== SUB1, Activated RNA polymerase II transcriptional coactivator p15, Homo sapiens (entries 1 to 253 of 1268) ==

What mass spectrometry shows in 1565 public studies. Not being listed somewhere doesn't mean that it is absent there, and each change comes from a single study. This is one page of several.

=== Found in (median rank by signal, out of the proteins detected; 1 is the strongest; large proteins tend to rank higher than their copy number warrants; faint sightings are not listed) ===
  neurons [no. 28 of 5800 (1 study)]
  bone marrow plasma cells [no. 34 of 4900 (2 studies, 22 to 45)]
  AMO-1 cells [no. 34 of 3900 (2 studies, 28 to 39)]
  double-positive cells [no. 48 of 5800 (1 study)]
  MFM223 and MDA-MB-231 cells [no. 62 of 6900 (1 study)]
  MM.1S cells [no. 58 of 5600 (8 studies, middle half 49 to 78)]
  OPM-2 cells [no. 82 of 8100 (1 study)]
  SeAx cells [no. 54 of 3500 (1 study)]
  KURAMOCHI cells [no. 69 of 5100 (1 study)]
  chronic lymphocytic leukemia cells [no. 68 of 3800 (3 studies, 58 to 480)]
  Flp-In 293 cells [no. 100 of 7700 (1 study)]
  LP-1 cells [no. 110 of 8100 (1 study)]
  leukemic stem/progenitor cells [no. 110 of 7800 (1 study)]
  cortical plate [no. 64 of 2600 (1 study)]
  mobilized peripheral blood CD34+ cells [no. 120 of 8300 (1 study)]
  telencephalic organoids [no. 100 of 5900 (1 study)]
  CD8+ T cell clones [no. 76 of 2800 (1 study)]
  VL-17A cells [no. 120 of 6100 (1 study)]
  OMM2.5 cells [no. 98 of 3400 (1 study)]
  intermediate monocytes [no. 110 of 4100 (1 study)]
  LM3 cells [no. 130 of 5300 (1 study)]
  HEK293 Flp-In cells [no. 160 of 8400 (1 study)]
  KM12C cells [no. 150 of 6800 (1 study)]
  epithelial cells [no. 99 of 2900 (1 study)]
  OVSAHO cells [no. 130 of 5000 (1 study)]
  BT-474 cells [no. 150 of 5800 (4 studies, 67 to 630)]
  iPSC-derived cardiomyocyte differentiation culture [no. 130 of 4400 (1 study)]
  metastatic pancreatic ductal adenocarcinoma tumor [no. 160 of 7000 (1 study)]
  SK-N-BE(2)-C cells [no. 140 of 4700 (1 study)]
  RPMI-8226 cells [no. 140 of 4900 (3 studies, 52 to 250)]
  trophectoderm-like cells [no. 190 of 8600 (1 study)]
  AML cells [no. 160 of 6000 (3 studies, 76 to 200)]
  SW1463 cells [no. 200 of 8600 (1 study)]
  THP-1 cells (Homo sapiens with Mycobacterium marinum) [no. 120 of 3100 (1 study)]
  naive T cells [no. 160 of 5400 (1 study)]
  mature monocyte-derived dendritic cells [no. 140 of 3800 (1 study)]
  CD4+CCR6+ T cells [no. 160 of 5000 (1 study)]
  B cells [no. 120 of 2900 (3 studies, 24 to 160)]
  OCI-AML3 cells [no. 150 of 4300 (3 studies, 59 to 420)]
  SU-DIPGXIII cells [no. 120 of 2600 (1 study)]
  LGG275 astrocytoma cells [no. 170 of 5300 (1 study)]
  liver metastasis [no. 200 of 7000 (1 study)]
  SK-MEL-147 cells [no. 210 of 8000 (1 study)]
  memory T cells [no. 180 of 5500 (1 study)]
  cholangiocytes [no. 210 of 7500 (1 study)]
  LN-18 cells [no. 120 of 2300 (1 study)]
  BLM cells [no. 220 of 7700 (1 study)]
  A431 cells [no. 200 of 6200 (4 studies, 69 to 1700)]
  differentiated neurons [no. 140 of 3200 (1 study)]
  THP-1 cells (Homo sapiens with Semliki Forest virus) [no. 180 of 4900 (1 study)]
  neural stem cells [no. 240 of 8400 (2 studies, 230 to 240)]
  IGROV1 cells [no. 190 of 5200 (1 study)]
  ventricular zone [no. 130 of 2600 (1 study)]
  iPSC-derived endothelial cells [no. 220 of 6700 (1 study)]
  HEK293A cells [no. 180 of 4400 (1 study)]
  monocyte-derived mature dendritic cells [no. 170 of 3900 (1 study)]
  H1299 cells [no. 230 of 7300 (3 studies, 140 to 2000)]
  KMS-34 cells [no. 180 of 4700 (1 study)]
  ES-2 cells [no. 190 of 4800 (1 study)]
  T-REx-293 cells [no. 230 of 7100 (2 studies, 210 to 250)]
  NCI-H2030 cells [no. 210 of 5600 (2 studies, 200 to 210)]
  kidney organoids [no. 170 of 3800 (2 studies, 100 to 240)]
  T cells [no. 170 of 3700 (7 studies, 32 to 690)]
  mature monocyte-derived dendritic cells (Homo sapiens with human herpesvirus 1) [no. 180 of 3800 (1 study)]
  HUVEC-CS cells [no. 220 of 5900 (1 study)]
  monocyte-derived mature dendritic cells (Homo sapiens with Human alphaherpesvirus 1) [no. 180 of 3900 (1 study)]
  OSU-CLL cells [no. 86 of 840 (1 study)]
  AGS cells [no. 220 of 5300 (3 studies, 170 to 400)]
  Flp-In T-REx 293 cells [no. 280 of 8300 (1 study)]
  NCI-H929 cells [no. 280 of 8500 (1 study)]
  CD4+ T cells [no. 160 of 2700 (5 studies, 100 to 880)]
  melanoma tumor [no. 160 of 2700 (1 study)]
  iPSC-derived dopaminergic neurons [no. 290 of 8800 (1 study)]
  chorionic villus [no. 81 of 680 (1 study)]
  lymphoma cell lines [no. 300 of 9100 (1 study)]
  regulatory T cells [no. 180 of 3100 (1 study)]
  A375R cells [no. 240 of 5600 (1 study)]
  NCI-H660 cells [no. 310 of 9500 (1 study)]
  K562 cells [no. 250 of 5900 (23 studies, middle half 140 to 540)]
  HEL cells [no. 240 of 5500 (1 study)]
  tumor interstitial fluid [no. 160 of 2200 (1 study)]
  oral squamous cell carcinoma [no. 220 of 4600 (1 study)]
  CD8+ CAR-T cells [no. 260 of 6400 (1 study)]
  umbilical cord blood [no. 150 of 2200 (1 study)]
  neuroepithelial stem cells [no. 190 of 3200 (1 study)]
  SD-1 cells [no. 250 of 5700 (1 study)]
  NCI-H1975 cells [no. 250 of 5500 (2 studies, 200 to 290)]
  THP-1 cells [no. 220 of 4400 (19 studies, middle half 130 to 280)]
  CD4+ CAR-T cells [no. 240 of 5100 (1 study)]
  Merkel cell carcinoma xenograft tumor (Homo sapiens with Mus musculus) [no. 350 of 11000 (1 study)]
  QBI-293 cells [no. 280 of 7000 (1 study)]
  conventional CD4+ T cells [no. 180 of 3000 (1 study)]
  HCC1937 cells [no. 220 of 4100 (1 study)]
  DKFZ-BT66 cells [no. 260 of 5700 (1 study)]
  naive B cells [no. 200 of 3300 (2 studies, 37 to 360)]
  thymus [no. 190 of 3100 (1 study)]
  VCaP cells [no. 280 of 6300 (2 studies, 230 to 320)]
  LUHMES cells [no. 250 of 4700 (2 studies, 190 to 300)]
  monocyte-derived mature dendritic cells (Homo sapiens with Human alphaherpesvirus 2) [no. 220 of 3900 (1 study)]
  Jurkat cells [no. 260 of 5000 (20 studies, middle half 150 to 360)]
  dentate gyrus [no. 250 of 4900 (1 study)]
  MOLM-13 cells [no. 250 of 4800 (4 studies, 86 to 420)]
  NIH:OVCAR-3 cells [no. 260 of 4900 (1 study)]
  T47D cells [no. 240 of 4300 (8 studies, middle half 190 to 640)]
  DU145 cells [no. 300 of 6200 (2 studies, 230 to 360)]
  JHOC-5 cells [no. 310 of 6900 (2 studies, 150 to 470)]
  MV4-11 cells [no. 300 of 6300 (6 studies, 120 to 650)]
  KARPAS-45 cells [no. 220 of 3400 (1 study)]
  SK-MEL-239 cells [no. 260 of 4700 (1 study)]
  cardiac endothelial cells [no. 350 of 8400 (1 study)]
  EBC-1 cells [no. 270 of 5000 (2 studies)]
  CaOV3 cells [no. 270 of 5000 (1 study)]
  cultured cancer cells [no. 350 of 8300 (1 study)]
  peripheral blood leukocytes [no. 250 of 4100 (1 study)]
  SCC-25 cells [no. 220 of 3300 (1 study)]
  P12-ICHIKAWA cells [no. 230 of 3300 (1 study)]
  SK-BR-3 cells [no. 290 of 5600 (3 studies, 290 to 1300)]
  liver endothelial cells [no. 360 of 8400 (1 study)]
  ERα-CALUX cells [no. 270 of 4700 (1 study)]
  143B cells [no. 270 of 4500 (1 study)]
  HepG2 cells [no. 320 of 6000 (20 studies, middle half 180 to 400)]
  H441 cells [no. 360 of 7600 (3 studies, 290 to 1200)]
  skeletal muscle organoids [no. 120 of 920 (1 study)]
  vertebra [no. 310 of 5700 (1 study)]
  endometrium [no. 260 of 4000 (1 study)]
  HMy2.C1R cells [no. 360 of 7700 (1 study)]
  colon organoids [no. 240 of 3300 (3 studies, 160 to 1200)]
  pericytes (Homo sapiens with Severe acute respiratory syndrome coronavirus 2) [no. 330 of 6500 (1 study)]
  colorectal adenoma [no. 300 of 5200 (2 studies, 240 to 350)]
  HEK293 cells [no. 310 of 5500 (52 studies, middle half 230 to 420)]
  mature monocyte-derived dendritic cells (Homo sapiens with human herpesvirus 2) [no. 260 of 3800 (1 study)]
  iPSC-derived midbrain dopaminergic neurons [no. 340 of 6800 (2 studies, 160 to 520)]
  BT-549 cells [no. 320 of 5900 (4 studies, 120 to 530)]
  duodenum [no. 150 of 1300 (2 studies, 150 to 160)]
  transplanted colon organoids [no. 290 of 4700 (1 study)]
  A2780 cells [no. 330 of 6100 (4 studies, 200 to 480)]
  ALL-SIL cells [no. 240 of 3300 (1 study)]
  MDA-MB-436 cells [no. 170 of 1600 (1 study)]
  neural progenitor cells [no. 320 of 5700 (5 studies, 73 to 820)]
  LX-2 cells [no. 370 of 7300 (2 studies, 130 to 600)]
  TEX cells [no. 350 of 6800 (1 study)]
  NB4 cells [no. 300 of 4900 (2 studies, 220 to 380)]
  OCI cells [no. 230 of 2900 (1 study)]
  CD8+ T cells [no. 210 of 2400 (4 studies, 35 to 550)]
  Panc 10.05 cells [no. 320 of 5500 (1 study)]
  BeWo b30 cells [no. 280 of 4000 (1 study)]
  patient-derived glioblastoma cells [no. 280 of 4100 (1 study)]
  brain endothelial cells [no. 410 of 8500 (1 study)]
  HGEK-16 gingival keratinocytes (Homo sapiens with Aggregatibacter actinomycetemcomitans) [no. 260 of 3300 (1 study)]
  PEER cells [no. 260 of 3400 (1 study)]
  kidney endothelial cells [no. 420 of 8500 (1 study)]
  KCNR cells [no. 430 of 8700 (1 study)]
  HCT-15 cells [no. 350 of 5900 (2 studies, 320 to 380)]
  PSN1 cells [no. 430 of 8900 (1 study)]
  iPSC-derived midbrain progenitor cells [no. 370 of 6700 (1 study)]
  monocytes [no. 250 of 2900 (4 studies, 100 to 1000)]
  induced regulatory T cells [no. 280 of 3500 (1 study)]
  BT-20 cells [no. 360 of 6000 (2 studies, 170 to 550)]
  293T cells (Homo sapiens with Severe acute respiratory syndrome coronavirus 2) [no. 410 of 7600 (1 study)]
  spleen [no. 260 of 3200 (1 study)]
  blood outgrowth endothelial cells [no. 430 of 8300 (1 study)]
  HSB-2 cells [no. 270 of 3300 (1 study)]
  HGEK-16 gingival keratinocytes (Homo sapiens with Aggregatibacter aphrophilus) [no. 270 of 3300 (1 study)]
  A1847 cells [no. 310 of 4400 (1 study)]
  stratum corneum [no. 280 of 3500 (1 study)]
  Mast97 cells [no. 440 of 8700 (1 study)]
  giant cell tumor of bone cells [no. 400 of 7000 (1 study)]
  HMEC-1 cells [no. 270 of 3300 (1 study)]
  HGEK-16 gingival keratinocytes (Homo sapiens with Aggregatibacter aphrophilus with Aggregatibacter actinomycetemcomitans) [no. 270 of 3300 (1 study)]
  SaOS-2 cells [no. 350 of 5400 (2 studies, 46 to 660)]
  MOLT-16 cells [no. 280 of 3400 (1 study)]
  activated CD4+ T cells [no. 280 of 3400 (1 study)]
  SUM159PT cells [no. 360 of 5600 (6 studies, 240 to 590)]
  MEG-01 cells [no. 410 of 7300 (2 studies, 280 to 540)]
  skull [no. 320 of 4200 (2 studies, 310 to 320)]
  CCRF-CEM cells [no. 300 of 3600 (1 study)]
  PANC-1 and stellate cell co-culture [no. 230 of 2200 (1 study)]
  CD3+ T cells [no. 280 of 3100 (1 study)]
  HAP1 cells [no. 420 of 7000 (12 studies, middle half 330 to 910)]
  AC16 cells [no. 400 of 6500 (2 studies, 150 to 650)]
  HepAD38 cells [no. 330 of 4400 (1 study)]
  pelvis [no. 370 of 5400 (1 study)]
  pericytes (Homo sapiens with Human immunodeficiency virus 1 with Severe acute respiratory syndrome coronavirus 2) [no. 410 of 6500 (1 study)]
  lentoid bodies [no. 470 of 8700 (1 study)]
  lung adenocarcinoma cells [no. 380 of 5600 (3 studies, 300 to 410)]
  Expi293F cells [no. 300 of 3400 (1 study)]
  MAST109 cells [no. 480 of 8700 (1 study)]
  prostate cancer organoids [no. 430 of 7100 (1 study)]
  SNU-387 cells [no. 410 of 6300 (2 studies, 170 to 640)]
  Caco-2 cells (Homo sapiens with Severe acute respiratory syndrome coronavirus 2) [no. 370 of 5100 (4 studies, 340 to 560)]
  Huh-7 Lunet cells [no. 270 of 2700 (1 study)]
  U1 cells (Homo sapiens with Human immunodeficiency virus 1) [no. 410 of 6400 (1 study)]
  intrahepatic cholangiocarcinoma cell lines [no. 270 of 2700 (1 study)]
  ChiPS4 cells [no. 320 of 3900 (1 study)]
  MOLT-4 cells [no. 390 of 5600 (2 studies, 270 to 510)]
  Huh7 cells [no. 430 of 6500 (14 studies, middle half 320 to 640)]
  bone marrow [no. 330 of 3800 (2 studies, 270 to 390)]
  head and neck squamous cell carcinoma tumor [no. 510 of 9200 (1 study)]
  osteosarcoma cells [no. 450 of 7100 (1 study)]
  H292 cells [no. 220 of 1700 (1 study)]
  HGEK-16 gingival keratinocytes [no. 300 of 3100 (1 study)]
  skin-derived mast cells [no. 350 of 4100 (1 study)]
  Hs 578T cells [no. 410 of 5600 (2 studies, 230 to 580)]
  A549 cells (Homo sapiens with Simian adenovirus Y25 with Severe acute respiratory syndrome coronavirus 2) [no. 440 of 6400 (1 study)]
  PL-21 cells [no. 410 of 5700 (1 study)]
  frontal lobe [no. 300 of 3000 (1 study)]
  lung endothelial cells [no. 500 of 8500 (1 study)]
  iPSC-derived cardiomyocytes [no. 370 of 4600 (8 studies, middle half 280 to 630)]
  pluripotent stem cells [no. 410 of 5600 (1 study)]
  peripheral blood mononuclear cells [no. 420 of 5900 (5 studies, 44 to 3500)]
  THP-1 macrophages [no. 310 of 3200 (11 studies, middle half 240 to 370)]
  OCI-AML2 cells [no. 400 of 5200 (2 studies, 180 to 620)]
  colorectal tumor [no. 350 of 4000 (5 studies, 120 to 720)]
  Calu-3 cells [no. 480 of 7400 (2 studies, 270 to 700)]
  LNCaP AI cells [no. 460 of 6700 (1 study)]
  teratoma [no. 330 of 3400 (1 study)]
  endothelial colony forming cells [no. 510 of 8300 (1 study)]
  JJN-3 cells [no. 520 of 8400 (1 study)]
  PC-3 cells [no. 460 of 6400 (9 studies, middle half 390 to 820)]
  ACH-3P cells [no. 290 of 2600 (1 study)]
  Ishikawa cells [no. 420 of 5400 (2 studies, 340 to 500)]
  KM12SM cells [no. 470 of 6700 (1 study)]
  U2OS cells [no. 400 of 5000 (19 studies, middle half 260 to 610)]
  cytotrophoblast progenitor cells [no. 310 of 2900 (1 study)]
  NB1 cells [no. 520 of 8300 (2 studies, 270 to 780)]
  differentiated neural progenitor cells [no. 440 of 5900 (1 study)]
  HT-29 cells [no. 480 of 7100 (6 studies, 180 to 1200)]
  LS180 cells [no. 600 of 11000 (1 study)]
  blastocyst [no. 440 of 5800 (1 study)]
  HPB-ALL cells [no. 330 of 3200 (1 study)]
  IMR-32 cells [no. 330 of 3200 (1 study)]
  NCI-H1568 cells [no. 490 of 7200 (1 study)]
  U-937 cells [no. 410 of 4900 (7 studies, 160 to 1200)]
  SH-SY5Y cells [no. 490 of 7100 (16 studies, middle half 210 to 1100)]
  SK-N-SH cells (Homo sapiens with Severe acute respiratory syndrome coronavirus 2) [no. 400 of 4600 (1 study)]
  H1975 cells [no. 320 of 3000 (1 study)]
  LOUCY cells [no. 350 of 3600 (1 study)]
  AC16 cells (Homo sapiens with Severe acute respiratory syndrome coronavirus 2) [no. 390 of 4400 (1 study)]
  AML blasts [no. 450 of 5800 (2 studies, 190 to 710)]
  SW620 cells [no. 420 of 5000 (6 studies, 92 to 700)]
  hepatic progenitor cells [no. 350 of 3400 (1 study)]
  A375 cells [no. 450 of 5600 (14 studies, middle half 320 to 660)]
  SEM cells [no. 540 of 8100 (1 study)]
  microglia [no. 510 of 7200 (1 study)]
  gingival epithelial cells [no. 200 of 1100 (1 study)]
  Huh7 cells (Homo sapiens with MERS coronavirus) [no. 510 of 6900 (1 study)]
  low-grade serous ovarian carcinoma cell lines [no. 460 of 5500 (1 study)]
  DLD-1 cells [no. 380 of 3800 (9 studies, middle half 290 to 530)]
  MIA PaCa-2 cells [no. 440 of 5100 (13 studies, middle half 260 to 600)]
  LNCaP cells [no. 440 of 5000 (8 studies, middle half 310 to 770)]
  epidermis of skin equivalent [no. 380 of 3700 (1 study)]
  colon goblet cells [no. 510 of 6800 (1 study)]
  H1944 cells [no. 320 of 2700 (1 study)]